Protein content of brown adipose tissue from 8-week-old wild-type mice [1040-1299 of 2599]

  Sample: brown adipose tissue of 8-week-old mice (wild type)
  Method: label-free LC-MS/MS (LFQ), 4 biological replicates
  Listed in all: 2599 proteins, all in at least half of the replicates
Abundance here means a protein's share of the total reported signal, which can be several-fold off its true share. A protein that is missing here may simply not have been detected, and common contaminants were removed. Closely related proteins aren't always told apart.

rank	gene	description	amount (ppm)	detected in
1040	Mrpl45	Large ribosomal subunit protein mL45	58	4/4
1041	Impdh1	Inosine-5'-monophosphate dehydrogenase 1	58	4/4
1042	Lman1	Protein ERGIC-53	57	4/4
1043	Mrpl39	Large ribosomal subunit protein mL39	57	4/4
1044	Tomm22	Mitochondrial import receptor subunit TOM22 homolog	57	4/4
1045	Spg7	Mitochondrial inner membrane m-AAA protease component paraplegin	57	4/4
1046	Esyt2	Extended synaptotagmin-2	57	4/4
1047	Ppif	Peptidyl-prolyl cis-trans isomerase F, mitochondrial	57	4/4
1048	Fis1	Mitochondrial fission 1 protein	57	4/4
1049	Cpa3	Mast cell carboxypeptidase A	57	4/4
1050	Lars2	Probable leucine--tRNA ligase, mitochondrial	57	4/4
1051	Kif5b	Kinesin-1 heavy chain	57	4/4
1052	Acp6	Lysophosphatidic acid phosphatase type 6	57	4/4
1053	Ppp2r2a	Serine/threonine-protein phosphatase 2A 55 kDa regulatory subunit B alpha isoform	57	4/4
1054	Cfb	Complement factor B	57	4/4
1055	Cab39	Calcium-binding protein 39	57	4/4
1056	H1-5	Histone H1.5	57	4/4
1057	Psmb6	Proteasome subunit beta type-6	57	4/4
1058	Abce1	ATP-binding cassette sub-family E member 1	56	4/4
1059	Rab18	Ras-related protein Rab-18	56	4/4
1060	Gstt2	Glutathione S-transferase theta-2	56	4/4
1061	Srsf1	Serine/arginine-rich splicing factor 1	56	4/4
1062	Fkbp2	Peptidyl-prolyl cis-trans isomerase FKBP2	56	4/4
1063	Mrps31	Small ribosomal subunit protein mS31	56	4/4
1064	Ptpn11	Tyrosine-protein phosphatase non-receptor type 11	55	4/4
1065	Nmt1	Glycylpeptide N-tetradecanoyltransferase 1	55	4/4
1066	Itga7	Integrin alpha-7	55	4/4
1067	Capns1	Calpain small subunit 1	55	4/4
1068	Lactb2	Endoribonuclease LACTB2	55	4/4
1069	Otub1	Ubiquitin thioesterase OTUB1	55	4/4
1070	Sec23a	Protein transport protein Sec23A	55	4/4
1071	Rnpep	Aminopeptidase B	55	4/4
1072	Mtfp1	Mitochondrial fission process protein 1	55	4/4
1073	Arsa	Arylsulfatase A	55	4/4
1074	Mat2a	S-adenosylmethionine synthase isoform type-2	55	4/4
1075	Lpl	Lipoprotein lipase	55	4/4
1076	Aldh1a1	Aldehyde dehydrogenase 1A1	55	4/4
1077	Rpl27a	Large ribosomal subunit protein uL15	54	4/4
1078	Lman2	Vesicular integral-membrane protein VIP36	54	4/4
1079	Myh10	Myosin-10	54	4/4
1080	Mrpl28	Large ribosomal subunit protein bL28m	54	4/4
1081	Tmco1	Calcium load-activated calcium channel	54	4/4
1082	Shmt1	Serine hydroxymethyltransferase, cytosolic	54	4/4
1083	Slc27a2	Long-chain fatty acid transport protein 2	54	4/4
1084	Arpc3	Actin-related protein 2/3 complex subunit 3	54	4/4
1085	Pgp	Glycerol-3-phosphate phosphatase	53	4/4
1086	Arl8b	ADP-ribosylation factor-like protein 8B	53	4/4
1087	Comtd1	Catechol O-methyltransferase domain-containing protein 1	53	4/4
1088	Tuba4a	Tubulin alpha-4A chain	53	4/4
1089	Gfm2	Ribosome-releasing factor 2, mitochondrial	53	4/4
1090	Ddhd2	Triacylglycerol hydrolase DDHD2	53	4/4
1091	Nomo1	BOS complex subunit NOMO1	53	4/4
1092	Psmd14	26S proteasome non-ATPase regulatory subunit 14	53	4/4
1093	Atp5f1d	ATP synthase F(1) complex subunit delta, mitochondrial	52	3/4
1094	Gnb1	Guanine nucleotide-binding protein G(I)/G(S)/G(T) subunit beta-1	52	4/4
1095	Eif3m	Eukaryotic translation initiation factor 3 subunit M	52	4/4
1096	Hdhd3	Haloacid dehalogenase-like hydrolase domain-containing protein 3	52	4/4
1097	Erap1	Endoplasmic reticulum aminopeptidase 1	52	4/4
1098	Rpl22	Large ribosomal subunit protein eL22	51	4/4
1099	Paics	Bifunctional phosphoribosylaminoimidazole carboxylase/phosphoribosylaminoimidazole succinocarboxamide synthetase	51	4/4
1100	Hrg	Histidine-rich glycoprotein	51	4/4
1101	Mrpl1	Large ribosomal subunit protein uL1m	51	4/4
1102	Rps17	Small ribosomal subunit protein eS17	51	4/4
1103	Arpc1b	Actin-related protein 2/3 complex subunit 1B	51	4/4
1104	C4b	Complement C4-B	51	4/4
1105	Gpam	Glycerol-3-phosphate acyltransferase 1, mitochondrial	51	4/4
1106	Elavl1	ELAV-like protein 1	51	4/4
1107	Scfd1	Sec1 family domain-containing protein 1	51	4/4
1108	Taco1	Translational activator of cytochrome c oxidase 1	51	4/4
1109	Eif2s1	Eukaryotic translation initiation factor 2 subunit 1	51	4/4
1110	Adck1	AarF domain-containing protein kinase 1	51	4/4
1111	Mgst3	Glutathione S-transferase 3, mitochondrial	51	4/4
1112	Anxa11	Annexin A11	50	4/4
1113	Mrps9	Small ribosomal subunit protein uS9m	50	4/4
1114	Hnrnpc	Heterogeneous nuclear ribonucleoproteins C1/C2	50	4/4
1115	Amacr	Alpha-methylacyl-CoA racemase	50	4/4
1116	Ermp1	Endoplasmic reticulum metallopeptidase 1	50	4/4
1117	Itih2	Inter-alpha-trypsin inhibitor heavy chain H2	50	4/4
1118	Tpm3	Tropomyosin 3, gamma	50	4/4
1119	Nudt5	ADP-sugar pyrophosphatase	50	4/4
1120	Atp5me	ATP synthase F(0) complex subunit e, mitochondrial	50	4/4
1121	Rmnd1	Required for meiotic nuclear division protein 1 homolog	49	4/4
1122	Pmpcb	Mitochondrial-processing peptidase subunit beta	49	4/4
1123	Blmh	Bleomycin hydrolase	49	4/4
1124	Map2k1	Dual specificity mitogen-activated protein kinase kinase 1	49	4/4
1125	Dguok	Deoxyguanosine kinase, mitochondrial	49	4/4
1126	Hist1h2ap/Hist1h2ao/Hist1h2an/…	Histone H2A type 1-P	49	3/4
1127	Get3	ATPase GET3	49	4/4
1128	Ralb	Ras-related protein Ral-B	49	4/4
1129	Cyp27a1	Sterol 26-hydroxylase, mitochondrial	49	4/4
1130	Rragc/Rragd	Ras-related GTP-binding protein C	49	4/4
1131	Hdhd5	Haloacid dehalogenase-like hydrolase domain-containing 5	48	4/4
1132	Slc25a12	Electrogenic aspartate/glutamate antiporter SLC25A12, mitochondrial	48	4/4
1133	Mrps2	Small ribosomal subunit protein uS2m	48	4/4
1134	Flnc	Filamin-C	48	4/4
1135	Timm23	Mitochondrial import inner membrane translocase subunit Tim23	48	4/4
1136	Aspa	Aspartoacylase	48	4/4
1137	Higd1a	HIG1 domain family member 1A, mitochondrial	48	4/4
1138	Itpr1	Inositol 1,4,5-trisphosphate-gated calcium channel ITPR1	48	4/4
1139	Tfam	Transcription factor A, mitochondrial	48	4/4
1140	Rps24	Small ribosomal subunit protein eS24	48	4/4
1141	Iars1	Isoleucine--tRNA ligase, cytoplasmic	48	4/4
1142	Hspa4l	Heat shock 70 kDa protein 4L	47	4/4
1143	Arhgap1	Rho GTPase-activating protein 1	47	4/4
1144	Lrrc59	Leucine-rich repeat-containing protein 59	47	4/4
1145	Asns	Asparagine synthetase [glutamine-hydrolyzing]	47	4/4
1146	Rpl24	Large ribosomal subunit protein eL24	47	4/4
1147	Hnrnpa0	Heterogeneous nuclear ribonucleoprotein A0	47	4/4
1148	Gimap4	GTPase IMAP family member 4	47	4/4
1149	Hmox2	Heme oxygenase 2	47	4/4
1150	Serping1	Plasma protease C1 inhibitor	47	4/4
1151	Rps12	Small ribosomal subunit protein eS12	47	4/4
1152	Cmpk2	UMP-CMP kinase 2, mitochondrial	47	4/4
1153	Pafah1b1	Platelet-activating factor acetylhydrolase IB subunit beta	47	4/4
1154	Gstm5	Glutathione S-transferase Mu 5	47	4/4
1155	Col4a1	Collagen alpha-1(IV) chain	47	4/4
1156	Acox3	Peroxisomal acyl-coenzyme A oxidase 3	46	4/4
1157	Ube2l3	Ubiquitin-conjugating enzyme E2 L3	46	4/4
1158	Inhca	Inhibitor of carbonic anhydrase	46	4/4
1159	Gale	UDP-glucose 4-epimerase	46	4/4
1160	Rbbp4	Histone-binding protein RBBP4	46	4/4
1161	Itga1	Integrin alpha-1	46	4/4
1162	Slc25a32	Solute carrier family 25 member 32	46	4/4
1163	Ctnnb1	Catenin beta-1	46	4/4
1164	Prps1/Prps2	Ribose-phosphate pyrophosphokinase 1	46	4/4
1165	Tln2	Talin-2	46	4/4
1166	L3hypdh	Trans-L-3-hydroxyproline dehydratase	46	4/4
1167	Uso1	General vesicular transport factor p115	46	4/4
1168	Rab21	Ras-related protein Rab-21	46	4/4
1169	Txnl1	Thioredoxin-like protein 1	45	4/4
1170	Nudt7	Peroxisomal coenzyme A diphosphatase NUDT7	45	4/4
1171	Srsf7	Serine/arginine-rich splicing factor 7	45	4/4
1172	Tfrc	Transferrin receptor protein 1	45	4/4
1173	Cops4	COP9 signalosome complex subunit 4	45	4/4
1174	Gsr	Glutathione reductase, mitochondrial	45	4/4
1175	Dctn2	Dynactin subunit 2	45	4/4
1176	Abhd14b	Putative protein-lysine deacylase ABHD14B	45	4/4
1177	Atpaf2	ATP synthase mitochondrial F1 complex assembly factor 2	45	4/4
1178	Nmnat3	Nicotinamide/nicotinic acid mononucleotide adenylyltransferase 3	45	4/4
1179	Bcam	Basal cell adhesion molecule	45	4/4
1180	Abcb10	ATP-binding cassette sub-family B member 10, mitochondrial	45	4/4
1181	Eef1b	Elongation factor 1-beta	44	3/4
1182	Pycr3	Pyrroline-5-carboxylate reductase 3	44	4/4
1183	Rps23	Small ribosomal subunit protein uS12	44	4/4
1184	Hars2	Histidine--tRNA ligase, mitochondrial	44	4/4
1185	Dnaja2	DnaJ homolog subfamily A member 2	44	4/4
1186	2310061I04Rik	RIKEN cDNA 2310061I04 gene	44	4/4
1187	Gna13	Guanine nucleotide-binding protein subunit alpha-13	44	4/4
1188	Rpl34	Large ribosomal subunit protein eL34	44	4/4
1189	Cavin3	Caveolae-associated protein 3	44	4/4
1190	Cyb5r1	NADH-cytochrome b5 reductase 1	44	4/4
1191	Txndc5	Thioredoxin domain-containing protein 5	44	4/4
1192	Cryab	Alpha-crystallin B chain	44	4/4
1193	Tmem126a	Transmembrane protein 126A	44	4/4
1194	Etfrf1	Electron transfer flavoprotein regulatory factor 1	44	4/4
1195	Mtap	S-methyl-5'-thioadenosine phosphorylase	43	4/4
1196	Cpped1	Serine/threonine-protein phosphatase CPPED1	43	4/4
1197	Rpl28	Large ribosomal subunit protein eL28	43	4/4
1198	Ap1g1	AP-1 complex subunit gamma-1	43	4/4
1199	Hnrnpul2	Heterogeneous nuclear ribonucleoprotein U-like protein 2	43	4/4
1200	Dkc1	H/ACA ribonucleoprotein complex subunit DKC1	43	4/4
1201	Ldah	Lipid droplet-associated hydrolase	43	4/4
1202	Ctnna1	Catenin alpha-1	43	4/4
1203	Snrnp200	U5 small nuclear ribonucleoprotein 200 kDa helicase	43	4/4
1204	Nsfl1c	NSFL1 cofactor p47	43	4/4
1205	Atp1b1	Sodium/potassium-transporting ATPase subunit beta-1	43	4/4
1206	FAM120A	Constitutive coactivator of PPAR-gamma-like protein 1	43	4/4
1207	Pde2a	cGMP-dependent 3',5'-cyclic phosphodiesterase	43	4/4
1208	P06330	Ig heavy chain V region AC38 205.12	43	4/4
1209	Psmd5	26S proteasome non-ATPase regulatory subunit 5	43	4/4
1210	Rars2	Probable arginine--tRNA ligase, mitochondrial	42	4/4
1211	Oxsm	3-oxoacyl-[acyl-carrier-protein] synthase, mitochondrial	42	4/4
1212	Eif3h	Eukaryotic translation initiation factor 3 subunit H	42	4/4
1213	Mrps35	Small ribosomal subunit protein mS35	42	4/4
1214	Mrps5	Small ribosomal subunit protein uS5m	42	4/4
1215	Nqo2	Ribosyldihydronicotinamide dehydrogenase [quinone]	42	4/4
1216	Rpl23	Large ribosomal subunit protein uL14	42	4/4
1217	Mrpl46	Large ribosomal subunit protein mL46	42	4/4
1218	Serpina6	Corticosteroid-binding globulin	42	4/4
1219	Mif	Macrophage migration inhibitory factor	42	4/4
1220	Rhot2	Mitochondrial Rho GTPase 2	42	4/4
1221	Sult1a1	Sulfotransferase 1A1	41	4/4
1222	Fkbp1a	Peptidyl-prolyl cis-trans isomerase FKBP1A	41	4/4
1223	Mrpl44	Large ribosomal subunit protein mL44	41	4/4
1224	Hspa12a	Heat shock 70 kDa protein 12A	41	4/4
1225	Yars2	Tyrosine--tRNA ligase, mitochondrial	41	4/4
1226	Cyp2d22	Cytochrome P450	41	4/4
1227	Mri1	Methylthioribose-1-phosphate isomerase	41	4/4
1228	Dpep1	Dipeptidase 1	41	4/4
1229	Naprt	Nicotinate phosphoribosyltransferase	40	4/4
1230	Tjp1	Tight junction protein 1	40	4/4
1231	Dpp3	Dipeptidyl peptidase 3	40	4/4
1232	Eif3d	Eukaryotic translation initiation factor 3 subunit D	40	4/4
1233	Mrps23	Small ribosomal subunit protein mS23	40	4/4
1234	Tmed4	Transmembrane emp24 domain-containing protein 4	40	4/4
1235	Alas1	5-aminolevulinate synthase, non-specific, mitochondrial	40	4/4
1236	Vps29	Vacuolar protein sorting-associated protein 29	40	4/4
1237	Ap1m1	AP-1 complex subunit mu-1	40	4/4
1238	Ergic1	Endoplasmic reticulum-Golgi intermediate compartment protein 1	40	4/4
1239	Tpm2	Tropomyosin beta chain	40	4/4
1240	Cops2	COP9 signalosome complex subunit 2	39	4/4
1241	Atp6v1e1	V-type proton ATPase subunit E 1	39	4/4
1242	Ssbp1	Single-stranded DNA-binding protein, mitochondrial	39	4/4
1243	Lamp1	Lysosome-associated membrane glycoprotein 1	39	4/4
1244	Nrp1	Neuropilin-1	39	4/4
1245	Clic5	Chloride intracellular channel protein 5	39	4/4
1246	Cops3	COP9 signalosome complex subunit 3	39	4/4
1247	Sar1a	small monomeric GTPase	39	4/4
1248	Rpl19	Large ribosomal subunit protein eL19	39	4/4
1249	Aldh3b2/Aldh3b3	Aldehyde dehydrogenase family 3 member B2	39	4/4
1250	Ruvbl2	RuvB-like 2	38	4/4
1251	Dysf	Dysferlin	38	4/4
1252	Cbr2	Carbonyl reductase [NADPH] 2	38	4/4
1253	Cma1	Chymase	38	4/4
1254	Sec24c	SEC24 homolog C, COPII coat complex component	38	4/4
1255	Phospho1	Phosphoethanolamine/phosphocholine phosphatase	38	4/4
1256	Ube2v1/Ube2v2	Ubiquitin-conjugating enzyme E2 variant 1	38	4/4
1257	Myl6	Myosin light polypeptide 6	38	4/4
1258	Atg7	Ubiquitin-like modifier-activating enzyme ATG7	38	4/4
1259	Tagln2	Transgelin-2	38	4/4
1260	Clic1	Chloride intracellular channel protein 1	38	4/4
1261	Mlec	Malectin	38	4/4
1262	Prkacb	cAMP-dependent protein kinase catalytic subunit beta	38	4/4
1263	Dstn	Destrin	38	4/4
1264	Pcbp2	Poly(rC)-binding protein 2	38	4/4
1265	Rpl23a	Large ribosomal subunit protein uL23	38	4/4
1266	Gps1	COP9 signalosome complex subunit 1	38	4/4
1267	Prkag1	5'-AMP-activated protein kinase subunit gamma-1	38	4/4
1268	Tmem11	Transmembrane protein 11, mitochondrial	37	4/4
1269	Eftud2	116 kDa U5 small nuclear ribonucleoprotein component	37	4/4
1270	Stat5a	Signal transducer and activator of transcription 5A	37	4/4
1271	Mrpl21	Large ribosomal subunit protein bL21m	37	4/4
1272	Nadk2	NAD kinase 2, mitochondrial	37	4/4
1273	Mrpl38	Large ribosomal subunit protein mL38	37	4/4
1274	Dhx15	ATP-dependent RNA helicase DHX15	37	4/4
1275	Actr1a	Alpha-centractin	37	4/4
1276	Dpm1	Dolichol-phosphate mannosyltransferase subunit 1	37	4/4
1277	Miga2	Mitoguardin 2	37	4/4
1278	Csrp1	Cysteine and glycine-rich protein 1	37	4/4
1279	Opa3	Optic atrophy 3 protein homolog	37	4/4
1280	Apip	Methylthioribulose-1-phosphate dehydratase	37	4/4
1281	Cav2	Caveolin-2	37	4/4
1282	Usp9x	Ubiquitin carboxyl-terminal hydrolase 9X	36	4/4
1283	Prep	Prolyl endopeptidase	36	4/4
1284	Anxa7	Annexin A7	36	4/4
1285	Ddx17	Probable ATP-dependent RNA helicase DDX17	36	4/4
1286	Stxbp3	Syntaxin-binding protein 3	36	4/4
1287	Ppcs	Phosphopantothenate--cysteine ligase	36	4/4
1288	Stt3b	Dolichyl-diphosphooligosaccharide--protein glycosyltransferase subunit STT3B	36	4/4
1289	Asl	Argininosuccinate lyase	36	4/4
1290	Ghitm	Growth hormone-inducible transmembrane protein	36	4/4
1291	Ruvbl1	RuvB-like 1	36	4/4
1292	Cd200	OX-2 membrane glycoprotein	36	4/4
1293	Afm	Afamin	36	4/4
1294	Nars1	Asparagine--tRNA ligase, cytoplasmic	36	4/4
1295	Carhsp1	Calcium-regulated heat stable protein 1	36	4/4
1296	Aars1	Alanine--tRNA ligase, cytoplasmic	36	4/4
1297	Ctnnd1	Catenin delta-1	36	4/4
1298	Gss	Glutathione synthetase	36	4/4
1299	Ddx6	Probable ATP-dependent RNA helicase DDX6	36	4/4